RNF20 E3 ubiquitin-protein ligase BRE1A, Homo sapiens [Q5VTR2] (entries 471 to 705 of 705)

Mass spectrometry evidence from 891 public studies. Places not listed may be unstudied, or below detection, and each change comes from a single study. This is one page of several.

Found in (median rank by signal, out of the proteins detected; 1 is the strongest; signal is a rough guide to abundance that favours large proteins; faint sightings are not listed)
iPSC-derived astrocytes [#3300 of 6900 (3 studies, 2500 to 3400)]
HCC1937 cells [#2500 of 4100 (1 study)]
HSC-6 cells [#2300 of 3200 (1 study)]
A431/CCKBR cells [#2400 of 3500 (1 study)]
pluripotent stem cells [#3000 of 5600 (1 study)]
SK-N-BE(2)-C cells [#2700 of 4700 (1 study)]
Huh7 xenograft tumor (Homo sapiens with Mus musculus) [#2700 of 4400 (1 study)]
H4 cells [#2900 of 5100 (1 study)]
iPSC-derived dopaminergic neurons [#3800 of 8800 (1 study)]
umbilical vein endothelial cells [#3000 of 5600 (4 studies, 1600 to 4400)]
mature monocyte-derived dendritic cells (Homo sapiens with human herpesvirus 2) [#2500 of 3800 (1 study)]
placenta barrier model [#3400 of 7000 (1 study)]
pancreatic tumor [#3700 of 8200 (2 studies, 3400 to 4000)]
dermal fibroblasts [#3100 of 5800 (4 studies, 720 to 4600)]
iPSC-derived endothelial cells [#3300 of 6700 (1 study)]
NCI-H292 cells [#3200 of 6000 (1 study)]
H460 cells [#2800 of 4800 (2 studies, 2100 to 3600)]
midbrain organoids [#3300 of 6300 (1 study)]
colon mucosa [#2900 of 4900 (1 study)]
A549-ACE2 cells (Homo sapiens with Severe acute respiratory syndrome-related coronavirus) [#3100 of 5700 (1 study)]
EBC-1 cells [#3500 of 7100 (1 study)]
cholangiocytes [#3600 of 7500 (1 study)]
dermal lymphatic endothelial cells [#2800 of 4600 (1 study)]
brain microvascular endothelial cells [#3100 of 5300 (3 studies, 2700 to 3300)]
liver [#3200 of 6000 (3 studies, 3200 to 3700)]
H1299 cells [#3600 of 7500 (2 studies, 2300 to 5000)]
CD8+ CAR-T cells [#3400 of 6400 (1 study)]
breast tumor [#2900 of 4600 (5 studies, 1800 to 3300)]
patient-derived tumoroids [#3500 of 6600 (1 study)]
colon goblet cells [#3500 of 6800 (1 study)]
testis [#3200 of 5700 (1 study)]
colon [#2900 of 4400 (4 studies, 2600 to 3100)]
KGN cells [#2800 of 4100 (1 study)]
patient-derived glioblastoma cells [#2800 of 4100 (1 study)]
kidney [#3500 of 6400 (1 study)]
liver metastasis [#3700 of 7000 (1 study)]
induced hepatocytes [#3400 of 5900 (1 study)]
sperm [#3300 of 5600 (2 studies, 1100 to 5500)]
IGROV1 cells [#3200 of 5200 (1 study)]
endothelial colony forming cells [#4100 of 8300 (1 study)]
iPSC-derived midbrain progenitor cells [#3700 of 6700 (1 study)]
PNT1A cells [#3300 of 5300 (1 study)]
transplanted colon organoids [#3100 of 4700 (1 study)]
granulosa cells [#3300 of 5200 (2 studies, 2700 to 3900)]
nasal epithelium ALI culture [#3000 of 4300 (1 study)]
LGG275 astrocytoma cells [#3400 of 5300 (1 study)]
N/TERT keratinocytes [#3200 of 4700 (1 study)]
white matter [#3900 of 6900 (1 study)]
right atrium [#3400 of 5200 (1 study)]
cerebral cortex [#3700 of 6100 (2 studies, 3300 to 4000)]
ovarian tumor [#4000 of 7300 (3 studies, 2600 to 4200)]
hepatocytes [#3400 of 5200 (2 studies, 3400 to 3500)]
NIH:OVCAR-3 cells [#3300 of 4900 (1 study)]
OVSAHO cells [#3400 of 5000 (1 study)]
ES-2 cells [#3300 of 4800 (1 study)]
OV231 cells [#4100 of 7200 (1 study)]
HEL cells [#3600 of 5500 (1 study)]
KURAMOCHI cells [#3500 of 5100 (1 study)]
bronchial epithelial cells (Homo sapiens with Severe acute respiratory syndrome coronavirus 2) [#3600 of 5400 (1 study)]
iPSC-derived midbrain dopaminergic neurons [#4100 of 6800 (2 studies, 3700 to 4600)]
prostate cancer organoids [#4200 of 7100 (1 study)]
intestinal epithelial cell monolayers [#3700 of 5500 (1 study)]
exocrine pancreas parenchyma [#3900 of 5900 (1 study)]
anterior lens capsule [#3700 of 5500 (1 study)]
organotypic epidermis [#4200 of 6700 (1 study)]
bronchial epithelial cells (Homo sapiens with Severe acute respiratory syndrome-related coronavirus) [#3800 of 5400 (1 study)]
microglia [#4400 of 7200 (1 study)]
kidney cortex [#4100 of 6200 (1 study)]
liver spheroids [#4000 of 5900 (1 study)]
articular chondrocytes [#4700 of 7200 (1 study)]
jejunal enteroids [#4600 of 6700 (1 study)]
IMR-90 cells [#5200 of 7500 (1 study)]
D283 Med cells [#6300 of 9600 (1 study)]

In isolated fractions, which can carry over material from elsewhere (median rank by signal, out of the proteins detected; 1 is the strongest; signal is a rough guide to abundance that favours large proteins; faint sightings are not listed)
fibroblasts, nucleus [#350 of 6600 (1 study)]
fibroblasts, nucleus (Homo sapiens with Murine respirovirus) [#380 of 6600 (1 study)]
NCI-H358 tumoroids, extracellular matrix extract [#260 of 2500 (1 study)]
Huh7 cells, nucleus [#390 of 4200 (1 study)]
HEK293F cells, nucleus [#490 of 5100 (1 study)]
Huh7 cells, cytoplasm [#620 of 5700 (1 study)]
BEAS-2B cells, nucleus [#520 of 3600 (1 study)]
HCT116 cells, nucleus [#600 of 2300 (1 study)]
HEK293T cells, microsomes [#1100 of 6400 (1 study)]
HEK293 cells, chromatin [#970 of 4500 (1 study)]
K562 cells, NP-40-soluble fraction [#1400 of 5400 (1 study)]
colorectal cancer cell lines, culture medium [#1200 of 4100 (1 study)]
HEK293 cells, soluble fraction [#1300 of 4200 (1 study)]
fibroblasts, organelles [#1900 of 6700 (1 study)]

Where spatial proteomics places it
nucleus [U2OS cells, NCI-H1568 cells, NCI-H1975 cells, NCI-H2009 cells, NCI-H727 cells, Flp-In 293 cells, THP-1 cells, iNeurons, CFBE41o- cells]

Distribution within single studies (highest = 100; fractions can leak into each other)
autonomic ganglia cancer cell lines 100, endometrium cancer cell lines 84, esophagus cancer cell lines 78, upper aerodigestive tract cancer cell lines 73, down to pleura cancer cell lines 48
HCC1937 cells 100, SUM185PE cells 95, MDA-MB-453 cells 86, HCC1599 cells 71, down to BT-549 cells 42
Kupffer cells 100, liver sinusoidal endothelial cells 59, hepatic stellate cells 50, hepatocytes 25
embryoid bodies 100, induced pluripotent stem cells 88, foreskin fibroblasts 47
UT-7 cells 100, THP-1 cells 98, RS4;11 cells 91, OCI-AML3 cells 86, down to SKM-1 cells 46
RPMI-7951 cells 100, SK-MEL-1 cells 74, SH-4 cells 67, A375 cells 64, down to G-361 cells 49
BLM cells 100, SK-MEL-147 cells 95, NCI-H2030 cells 95, SK-MEL-2 cells 93, down to A431 cells 47
HPAC cells 100, SW1990 cells 53, PANC-1 cells 52, AsPC-1 cells 52, down to Panc 10.05 cells 23
GIN8 cells 100, GIN31 cells 60, GIN28 cells 51, astrocytes 24
fractions of HEK293T cells: whole 100, microsomes 54, REEP5-positive ER membrane vesicles 47
fractions of MDA-MB-231 cells: small extracellular vesicles 100, large extracellular vesicles 87, motile vesicles 51, blebbisomes 40

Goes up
NS1 G184R vs NS1 G184 virus (F103/M106 background), in human A549 cells: 1.6x (n=6)
Barrett's esophagus vs normal esophagus, in esophageal biopsies from humans: 6.6x (n=5)
heat shock vs control, in crude chromatin fraction of human HEK293 cells: 2.1x (n=3)
heat shock followed by recovery vs control, in crude chromatin fraction of human HEK293 cells: 1.8x (n=3)
MG132 vs DMSO in complete medium, in human HEK293T cells: 1.6x (n=4)
HNF4A DNA-binding domain deletion vs wild type, at day 9, in hepatic progenitor cells (day 9 of differentiation) derived from human embryonic stem cells: 2.4x (n=4)
HCMV infection (48 h) vs mock, in wild-type cells, in human HFF-1 foreskin fibroblasts: 1.6x (n=4)
HCMV infection (72 h) vs mock, in wild-type cells, in human HFF-1 foreskin fibroblasts: 1.8x (n=4)
HCMV infection (48 h) vs mock, in ZAP knockout cells, in human HFF-1 foreskin fibroblasts: 1.5x (n=4)
HCMV infection (72 h) vs mock, in ZAP knockout cells, in human HFF-1 foreskin fibroblasts: 1.6x (n=4)
iPSC 201B7 vs parental dermal fibroblasts, in human induced pluripotent stem cells 201B7 vs human dermal fibroblasts HDF1388 in culture: 3.2x (n=3)
HSV-1 (MOI 1, 5 days) vs mock infection, in human iPSC-derived (KOLF2.1J) neurons differentiated for 21 days: 1.6x (n=3)
hepatocellular carcinoma tumor vs adjacent non-tumor tissue, in liver tissue from patients with hepatocellular carcinoma: 3.2x (n=124)
neural progenitor cells vs pluripotent stem cells, in neural progenitor cells differentiated from human induced pluripotent stem cells vs human induced pluripotent stem cells: 2.3x (n=6)
STAU1 knockdown vs control, in human RD embryonal rhabdomyosarcoma cells: 2x (n=3)

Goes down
6 Gy irradiation (48 h) vs untreated, in PBRM1 knockout cells, in human 1BR3-hTERT immortalized fibroblasts: 1.6x (n=2)
RS-35d (20 µM, 24 h) vs DMSO vehicle, in human BxPC-3 pancreatic ductal adenocarcinoma cells: 4.6x (n=3)
cortical organoids (IDMA medium) vs undifferentiated iPSCs, in 10-week cortical organoids differentiated from human induced pluripotent stem cells vs human induced pluripotent stem cells (UCLiOO017-A-1 line): 2.1x (n=3)
cortical organoids (BrainPhys medium) vs undifferentiated iPSCs, in 10-week cortical organoids differentiated from human induced pluripotent stem cells vs human induced pluripotent stem cells (UCLiOO017-A-1 line): 2.5x (n=3)
120 days of differentiation vs undifferentiated stem cells, in human neocortex-derived neuroepithelial stem cell cultures: 2x (n=2)
embryoid body differentiation vs undifferentiated stem cells, in embryoid bodies differentiated from human HS980 embryonic stem cells vs human HS980 embryonic stem cells: 1.4x (n=3)
DMAC1 knockout vs wild type, in human HEK293T cells: 1.5x (n=3)
cysteine-free medium vs complete medium (24 h), in human HEK293T cells: 1.9x (n=4)
HNF4A SUMO consensus motif mutant (K365R, D367A) vs wild type, at day 9, in hepatic progenitor cells (day 9 of differentiation) derived from human embryonic stem cells: quantified only in Day 9 WT (n=4)
narciclasine (24 h) vs DMSO, in human HMC3 microglial cells: 2x (n=3)
Torin2 (24 h) vs DMSO, in human HMC3 microglial cells: 2.1x (n=3)
PSTK knockout vs wild type, both treated with BSO, in human HT-1080 cells: 1.7x (n=5)
PHD2 and GSTP1 double knockout vs control, in human HT29 colorectal cancer cells: 1.5x (n=3)
ionizing radiation-induced senescence vs proliferating cells, in human hTERT RPE-1 retinal pigment epithelial cells: 2.8x (n=4)
day 7 vs day 0 of differentiation, in human imBMEP-A immortalized bone marrow erythroid progenitor cells: 2x (n=8)
replicative senescent vs proliferative, both ATP-supplemented, in NP-40-insoluble fraction of human IMR90 lung fibroblasts: 1.5x (n=4)
Inflachromene (5 days) vs untreated, in proliferative early-passage human IMR90 lung fibroblasts: 2.1x (n=3)
induced hepatocytes vs iPSCs, both control, in induced hepatocytes differentiated from human iPSCs in culture vs human induced pluripotent stem cells: 2.1x (n=5)
9 days of differentiation vs undifferentiated iPSCs, in human iPSC-derived NGN2-induced glial-free excitatory neurons (igNeurons) differentiated from iPSCs: 2.2x (n=3)
day 40 neurons vs undifferentiated iPSCs, in human iPSC-derived NGN2-induced glial-free excitatory neurons (igNeurons) differentiated from iPSCs: 3.7x (n=3)
day 60 vs day 5 of maturation, cTnC D65A mutant, in human iPSC-derived cardiomyocytes: 3.3x (n=3)
day 28 of neuronal differentiation vs undifferentiated iPSCs, in human KOLF2.1J iPSCs differentiated into neurons in culture: 1.6x (n=5)
day 5 vs day 0 of doxycycline-induced NGN3 differentiation, in human NGN3-inducible iPSC-derived neurons (NGN3m line) differentiated in culture: 1.8x (n=3)
day 5 vs day 3 of doxycycline-induced NGN3 differentiation, in human NGN3-inducible iPSC-derived neurons (NGN3m line) differentiated in culture: 2x (n=3)
day 11 of differentiation vs day 0 iPSCs, in human Ff-I01 iPSCs differentiated into hepatocyte-like cells in 2D culture: 1.7x (n=3)
day 13 of differentiation vs day 0 iPSCs, in human Ff-I01 iPSCs differentiated into hepatocyte-like cells in 2D culture: 2.4x (n=3)
day 17 of differentiation vs day 0 iPSCs, in human Ff-I01 iPSCs differentiated into hepatocyte-like cells in 2D culture: 3.9x (n=2)
day 21 of differentiation vs day 0 iPSCs, in human Ff-I01 iPSCs differentiated into hepatocyte-like cells in 2D culture: 2.8x (n=3)
heat shock (0 h recovery) vs mock shock, in NP-40-soluble proteins of human K562 cells: 1.5x (n=3)
heat shock (1 h recovery) vs mock shock, in NP-40-soluble proteins of human K562 cells: 1.5x (n=3)
heat shock (2 h recovery) vs mock shock, in NP-40-soluble proteins of human K562 cells: 1.5x (n=3)
heat shock (3 h recovery) vs mock shock, in NP-40-soluble proteins of human K562 cells: 1.4x (n=3)
day 15 of differentiation vs day 0, wild type, in human LUHMES cells differentiated towards neurons in culture: 1.6x (n=3)
palbociclib (7 days) vs DMSO, in serum-containing medium, in human MDA-MB-231 breast cancer cells: 1.9x (n=2)
palbociclib (7 days) vs DMSO, serum-free medium for the last 24 h, in human MDA-MB-231 breast cancer cells: 1.8x (n=3)
IGF1 supplementation vs none, day 9 of differentiation, in primary human myotubes differentiated in culture from skeletal muscle myoblasts in serum-free medium: 1.8x (n=4)
day 10 vs day 1 of differentiation, with IGF1, in primary human myotubes differentiated in culture from skeletal muscle myoblasts in serum-free medium: 1.8x (n=4)
doxycycline-induced CDS2 knockout vs DMSO vehicle, in human OMM2.5 uveal melanoma cells expressing Cas9 with a doxycycline-inducible CDS2 sgRNA: 1.3x (n=3)
day 59 duct-like organoids vs day 13 pancreatic progenitors, in pancreatic cells differentiated in vitro from human embryonic stem cell line HUES8: 1.4x (n=3)
day 8 vs day 0 of neuronal induction, 2D culture, in human ReNcell neural stem cells differentiated into neurons: 1.5x (n=2)
day 18 vs day 0 of neuronal induction, 2D culture, in human ReNcell neural stem cells differentiated into neurons: 1.7x (n=2)
day 3 vs day 0 of neuronal induction, 3D culture, in human ReNcell neural stem cells differentiated into neurons: 1.3x (n=2)
palbociclib 6 days vs 2 days, in human RPE1 cells arrested in G1 with palbociclib: 1.3x (n=3)
differentiation for 10 days vs undifferentiated, wild type, in human SH-SY5Y neuroblastoma cells: 1.8x (n=3)
10-fold excess cysteine vs complete medium (24 h), in human SKBR3 cells: 1.6x (n=3)
PMA-differentiated M0 macrophages vs undifferentiated THP-1 monocytes, in PMA-differentiated human THP-1 macrophages vs human THP-1 cells: 1.6x (n=3)
etoposide-resistant WERI-ETOR vs parental WERI-RB1, in human WERI-RB1 retinoblastoma cells: 1.9x (n=5)
aging vs control, in human WI-38 fibroblast cells: 1.9x

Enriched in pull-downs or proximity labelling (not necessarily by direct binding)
ARNTL pull-down vs IgG, enzalutamide-resistant 42D cells, in RIME pull-downs from human 42D enzalutamide-resistant prostate cancer cells: 17x (n=4)
HA-EDEM2 pull-down vs empty vector pull-down, in anti-HA pull-downs from human A375 melanoma cells: 7.5x (n=3)
BRD9-TurboID vs mCherry-TurboID control, in streptavidin pull-downs of biotinylated proteins from human A549 cells expressing BRD9-TurboID vs streptavidin pull-downs of biotinylated proteins from human A549 cells expressing mCherry-TurboID: 10x (n=3)
BirA*-TLK2 pull-down vs BirA* alone, in streptavidin pull-downs of biotinylated proteins from human AD-293 cells transiently expressing BirA* fusions, grown with biotin: 3.8x (n=9)
BirA*-ARGLU1 pull-down vs BirA* alone, both vehicle-treated, in BioID streptavidin pull-downs of BirA*-ARGLU1 from human Flp-In T-REx 293 cells vs streptavidin pull-downs of BirA* control from human Flp-In T-REx 293 cells: 19x (n=2)
BirA*-CAPAM pull-down vs BirA* alone, in streptavidin BioID pull-downs from human HEK293 T-REx Flp-In cells: quantified only in CAPAM bait (n=3)
BirA*-CAPAM pull-down vs NLS-BirA*, in streptavidin BioID pull-downs from human HEK293 T-REx Flp-In cells: quantified only in CAPAM bait (n=3)
SRBD1-HA pull-down vs parental cells without HA tag, in anti-HA pull-downs from formaldehyde-crosslinked human HAP1 cells: 5.6x (n=4)
ubiquitin bait vs empty beads, in affinity enrichments from human HEK293 cell extracts: 83x (n=3)
pS65-ubiquitin bait vs empty beads, in affinity enrichments from human HEK293 cell extracts: 53x (n=3)
non-hydrolyzable pS65-ubiquitin bait vs empty beads, in affinity enrichments from human HEK293 cell extracts: 70x (n=3)
BirA*Flag-tLT330 pull-down vs BirA*Flag alone, in streptavidin pull-downs from human HEK293 cells: 3.8x (n=3)
BmTyr with Cu labeling vs untransfected, in human HEK293T cells, nucleus proximity-labeling samples: quantified only in BmTyr Cu (n=3)
ZBTB11-GFP pull-down vs GFP alone, in anti-GFP chromatin pull-downs from human HEK293T cells with doxycycline-induced GFP-tagged protein: quantified only in ZBTB11-GFP (n=2)
ZBTB7A-GFP pull-down vs GFP alone, in anti-GFP chromatin pull-downs from human HEK293T cells with doxycycline-induced GFP-tagged protein: quantified only in ZBTB7A-GFP (n=2)
TurboID-FOXQ1 pull-down vs TurboID alone, in streptavidin pull-downs from human HEK293T cells expressing TurboID, treated with biotin: 6.9x (n=4)
FLAG-YARS1 pull-down vs FLAG tag alone, in anti-FLAG pull-downs from human HEK293T cells transfected with FLAG-tagged YARS1 vs anti-FLAG pull-downs from human HEK293T cells transfected with FLAG tag only: quantified only in FLAG-YARS1 (n=3)
TurboID-FOXD1 pull-down vs TurboID alone, in streptavidin pull-downs from human 293T cells expressing TurboID: 4.5x (n=3)
TurboID-FOXI1 pull-down vs TurboID alone, in streptavidin pull-downs from human 293T cells expressing TurboID: 3.6x (n=3)
TurboID-FOXN4 pull-down vs TurboID alone, in streptavidin pull-downs from human 293T cells expressing TurboID: 4.3x (n=3)
MAFG miniTurbo pull-down (DMSO) vs NLS-miniTurbo control, in streptavidin pull-downs of biotinylated proteins from human HEK293T cells expressing miniTurbo fusions: 7.9x (n=2)
APEX2-lamin A fusion vs free APEX2, in streptavidin pull-downs of biotinylated proteins from live human HEK293T cells expressing APEX2 constructs: 4.2x (n=4)
MYB ChIP vs IgG ChIP, both DMSO-treated, in ChIP pull-downs of crosslinked chromatin from human Jurkat cells: 15x (n=4)
MYB ChIP vs IgG ChIP, both dTAG-treated, in ChIP pull-downs of crosslinked chromatin from human Jurkat cells: 11x (n=4)
ARNTL pull-down vs IgG, cells in FBS, in RIME pull-downs from human LNCaP prostate cancer cells: 9.8x (n=4)
ARNTL pull-down vs IgG, cells treated with enzalutamide for 48 h, in RIME pull-downs from human LNCaP prostate cancer cells: 11x (n=4)
TRIM24 pull-down vs IgG, in RIME pull-downs from human MCF-7 cells: quantified only in MCF-7 TRIM24 (n=4)
anti-ER pull-down vs rabbit IgG, both DMSO-treated, in RIME pull-downs from human MCF7 cells: 2.6x (n=4)
anti-PCGF6 pull-down vs rabbit IgG, DMSO-treated cells, in RIME pull-downs from human OCI-Ly7 lymphoma cells: 5.9x (n=4)
ubiquitin bait vs empty beads, in affinity enrichments from human SH-SY5Y cell extracts: 8.1x (n=3)
pS65-ubiquitin bait vs empty beads, in affinity enrichments from human SH-SY5Y cell extracts: 4.6x (n=3)
non-hydrolyzable pS65-ubiquitin bait vs empty beads, in affinity enrichments from human SH-SY5Y cell extracts: 4.3x (n=3)
TurboID-PML wild type vs TurboID alone, in streptavidin pull-downs from human U2OS cell lines stably expressing TurboID constructs: quantified only in PML WT (n=3)
TurboID-TAp53β pull-down vs TurboID alone, in streptavidin pull-downs from human U2OS Flp-In T-REx cells expressing TurboID fusions, induced with tetracycline for 24 h: 7.2x (n=3)
TurboID-TAp53γ pull-down vs TurboID alone, in streptavidin pull-downs from human U2OS Flp-In T-REx cells expressing TurboID fusions, induced with tetracycline for 24 h: 2.1x (n=3)
TurboID-Δ133p53α pull-down vs TurboID alone, in streptavidin pull-downs from human U2OS Flp-In T-REx cells expressing TurboID fusions, induced with tetracycline for 24 h: 5.1x (n=3)
TurboID-Δ133p53β pull-down vs TurboID alone, in streptavidin pull-downs from human U2OS Flp-In T-REx cells expressing TurboID fusions, induced with tetracycline for 24 h: 3.4x (n=3)
TurboID-Δ40p53α pull-down vs TurboID alone, in streptavidin pull-downs from human U2OS Flp-In T-REx cells expressing TurboID fusions, induced with tetracycline for 24 h: 8.4x (n=3)
SUMO2/3 pull-down vs IgG control pull-down, vehicle-treated, in RIME chromatin pull-downs from human VCaP cells: 31x (n=3)
AR pull-down vs normal rabbit serum control pull-down, both with DHT for 2 h, in RIME chromatin pull-downs from human VCaP cells: quantified only in AR DMSO DHT (n=3)

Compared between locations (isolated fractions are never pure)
membrane/organelle fraction vs cytosol, resting cells, in Homo sapiens CD4+ T cells: 2.2x higher (n=3)
fibroblasts vs iPSCs, in Homo sapiens: 1.8x lower (n=3)
foreskin fibroblasts vs H9 embryonic stem cells, in Homo sapiens: 1.7x lower (n=3)
foreskin fibroblasts vs HS980 embryonic stem cells, in Homo sapiens: 1.7x lower (n=3)
nuclear fraction vs cytoplasmic fraction, in Homo sapiens HEK293F cells: 10x higher (n=4)
microsomes vs cell lysate, in human HEK293T cells expressing cleavable epitope-tagged REEP5: 1.7x lower (n=3)
microsomes vs cell lysate, in human HEK293T cells expressing cleavable epitope-tagged SEC61b: 1.6x lower (n=3)
HepG2 cells vs PH5CH hepatocytes, in Homo sapiens: 1.7x lower (n=3)
Huh-7 Lunet hepatoma cells vs HEK293 cells, in Homo sapiens: 1.9x lower (n=4)
HUVECs vs iPSCs, in Homo sapiens: 1.8x lower (n=3)
CD44-negative GLAST-negative oligodendrocyte-like cells vs CD44-positive GLAST-positive astrocyte-like cells, in sorted cells of the IDH1-mutant astrocytoma-derived line LGG275 after growth factor withdrawal: 1.7x higher (n=3)
liver sinusoidal endothelial cells vs hepatocytes, in Homo sapiens: 2.4x higher (n=3)
MoVes vs small EVs, in extracellular vesicles from human MDA-MB-231 breast cancer cells: 1.9x lower (n=3)
whole adipose tissue vs stromal vascular fraction, in Homo sapiens: 2.4x higher (n=7)

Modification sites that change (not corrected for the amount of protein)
K78 acetylation (Q5VTR2): KANSL2 knockout vs wild type, in human JJN3 multiple myeloma cells: 1.5x lower (n=4)
S136 phosphorylation (Q5VTR2): 10% serum (10 min) vs untreated, in human BT-474 cells: 42x lower (n=4)
S136 phosphorylation (Q5VTR2): 10% serum (10 min) vs untreated, in human ML-1 cells: 21x lower (n=4)
S138 phosphorylation (Q5VTR2): activation for 6 h vs unstimulated, in human Jurkat T cells: 1.6x lower (n=3)
S138 phosphorylation (Q5VTR2): activation for 18 h vs unstimulated, in human Jurkat T cells: 1.8x lower (n=3)
S138 phosphorylation (Q5VTR2): FGF4 (1 h) vs untreated, in human MCF-7 breast cancer cells: 3.5x higher (n=3)
S138 phosphorylation (Q5VTR2): vvDD-IL2 vaccinia virus infection vs mock, in human PANC-1 pancreatic carcinoma cells: 1.3x higher (n=4)
S138 phosphorylation (Q5VTR2): DYRK1A(WT)-SFB overexpression vs parental, in human RPE-1 retinal pigment epithelial cells: 1.6x lower (n=4)
S138 phosphorylation (Q5VTR2): 2 µM rosiglitazone vs solvent control, in differentiated human SGBS adipocytes at day 12: 2.4x higher (n=4)
S138 phosphorylation (Q5VTR2): trametinib plus gefitinib pretreatment vs no inhibitor, both stimulated with NGF for 45 min, in human SH-SY5Y neuroblastoma cells stably expressing TrkA: 4x higher (n=3)
S138 phosphorylation (Q5VTR2): SCF (30 min) vs untreated, in human skin-derived mast cells cultured from skin: 1.7x lower (n=3)
S138 phosphorylation (Q5VTR2): SCF (30 min) vs untreated, in human skin-derived mast cells cultured from foreskin tissue: 1.7x lower (n=3)
S138 phosphorylation (Q5VTR2): longdaysin (10 µM, 48 h) vs DMSO, in human U2OS cells: 1.3x lower (n=3)
S522 phosphorylation (Q5VTR2): activation for 6 h vs unstimulated, in human Jurkat T cells: 3x higher (n=3)
S524 phosphorylation (Q5VTR2): Salmonella infection (30 min) vs uninfected, in human HCT116 cells: 1.8x higher (n=3)
S524 phosphorylation (Q5VTR2): Salmonella infection (2 h) vs uninfected, in human HCT116 cells: 1.7x higher (n=3)
S525 phosphorylation (Q5VTR2): 10% serum (10 min) vs untreated, in human DLD-1 cells: 1.6x higher (n=4)
S525 phosphorylation (Q5VTR2): 10% serum (10 min) vs untreated, in human HaCaT cells: 130x higher (n=4)
S525 phosphorylation (Q5VTR2): Salmonella infection (30 min) vs uninfected, in human HCT116 cells: 1.8x higher (n=3)